Peptidase metallopeptidase domain-containing protein (MMP2), Glycine max

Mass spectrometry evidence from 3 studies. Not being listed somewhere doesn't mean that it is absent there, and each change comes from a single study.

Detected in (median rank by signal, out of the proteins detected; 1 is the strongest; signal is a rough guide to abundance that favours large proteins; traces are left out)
• leaf — #840 of 4500 (2 studies, 730 to 950)

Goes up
• flooding (2 days) vs non-flooded, in wild type [roots including hypocotyl of 4-day-old soybean seedlings, cultivar Enrei]: quantified only in WT flooded (n=3)
• flooding (2 days) vs non-flooded, in mutant line [roots including hypocotyl of 4-day-old soybean seedlings, flooding-tolerant mutant line]: 44x (n=3)